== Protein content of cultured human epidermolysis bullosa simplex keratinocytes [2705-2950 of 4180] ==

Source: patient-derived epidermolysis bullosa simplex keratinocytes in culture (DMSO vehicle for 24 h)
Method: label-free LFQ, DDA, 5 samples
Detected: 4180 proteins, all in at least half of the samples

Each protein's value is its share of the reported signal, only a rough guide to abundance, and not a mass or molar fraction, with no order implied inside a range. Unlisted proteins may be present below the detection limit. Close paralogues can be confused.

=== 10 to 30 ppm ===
AAAS
ACAP2
ACOT8
ACTR1B
ADAM9
AJUBA
AKT1
AKT1S1
ALDH6A1
AMPD2
ARHGAP17
ARID1A
ARID2
ASCC1
ASH2L
ATAD3B
ATG5
ATL2
ATP5ME
ATP6V1F
BAX
BCAP29
BCL10
BROX
CARS2
CAT
CC2D1A
CCS
CDC27
CDCP1
CDK7
CDK9
CDKN2AIP
CEP55
CERT1
CETN2
CFAP298
CFDP1
CHD8
CHMP4A
CIP2A
CNOT3
CNPY3
COG1
COG4
COX6B1
CPT2
CTTNBP2NL
CUL5
CWC27
DAPK3
DCAF13
DCK
DDI2
DENND10/DENND10P1
DERPC
DNTTIP2
DPY30
DVL2
ECHDC1
ECI1
EED
EFNB1
EIF1AD
EIPR1
EMC2
EMC8
ENY2
EPG5
ERGIC3
EXOC2
EXOSC6
EXOSC9
FAH
FAM91A1
FAT2
FIS1
FLYWCH2
FOXRED1
FPGS
GAA
GLMN
GNL2
GOLIM4
GTPBP10
HAGH
HCCS
HEBP1
HGH1
HMCES
HOOK3
HP1BP3
HS1BP3
IGBP1
IGFBP7
INTS14
IRF3
IRGQ
ISCU
ITSN1
KIAA1217
KIF20A
KIF23
KNTC1
LAMTOR1
LARP7
LCMT1
LEO1
LRSAM1
LTN1
LYRM7
MACROD1
MCU
MECR
MED15
MFF
MGAT1
MINK1
MLKL
MOB3A
MON2
MPI
MRPL11
MRPL41
MRPL43
MRPS10
MRPS16
MRPS25
MRPS35
MRPS5
MRPS7
MSMO1
MTA1
MTCH1
NCS1
NDUFA13
NDUFB5
NEDD1
NEDD4L
NFIB
NGDN
NOL7
NT5DC3
NUF2
OCRL
ORC2
OSBPL8
OTUD4
OTULIN
OVCA2
PAAF1
PAK1IP1
PCM1
PEX19
PHLDB2
PLEKHA1
PLEKHG3
PLSCR1
POLR2C
PPIC
PPIG
PPM1A
PPP1R11
PRCP
PRIM1
PRORP
PTER
PTPN2
PTPRF
PYCR3
RABEPK
RABGGTB
RANBP9
RBM12B
RBM27
RCL1
RELCH
RPP40
RPS6KA4
RUFY1
SAR1B
SCAMP1
SCD
SCRIB
SCYL1
SDF4
SEC11A
SETD3
SF3B4
SLAIN2
SMAD2
SMAD4
SMC6
SNRPE
SNX27
SNX33
SPAG5
SPATS2
SPIN1
SRA1
SRP19
SRSF4
STK38
STRBP
STRN4
STX16
STX7
TAB1
TACC3
TAGLN
TAOK1
TAP1
TAPBP
TARS2
TBC1D15
TELO2
TGM2
THADA
THOC1
THOC5
THYN1
TM9SF1
TMA16
TMCO1
TMEM165
TOLLIP
TOR1A
TRIP4
TRMT1
TST
TTI2
TUBGCP3
UBL4A
UBR1
UFSP2
UHRF2
VPS18
WBP11
WDR6
WDR70
WRAP53
ZC3H7B
ZFPL1
ZMYND8
ZNF622
ZNG1B/ZNG1A/ZNG1E/…